**5574930 (Phosphoacetylglucosamine mutase) in Aedes aegypti [Q16PT5]**

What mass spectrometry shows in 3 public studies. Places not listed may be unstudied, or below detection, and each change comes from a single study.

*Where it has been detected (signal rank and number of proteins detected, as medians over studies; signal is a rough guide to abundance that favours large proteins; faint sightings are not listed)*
Aag-2 cells  rank 340 of 1400 (1 study)
Aag-2 cells (Aedes aegypti with Chikungunya virus)  rank 330 of 1300 (1 study)
midgut  rank 970 of 2900 (1 study)
testis (Aedes aegypti with Wolbachia pipientis)  rank 1200 of 2400 (1 study)

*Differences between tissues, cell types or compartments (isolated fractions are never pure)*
early embryo vs testis [Aedes aegypti]: quantified only in testis (n=3)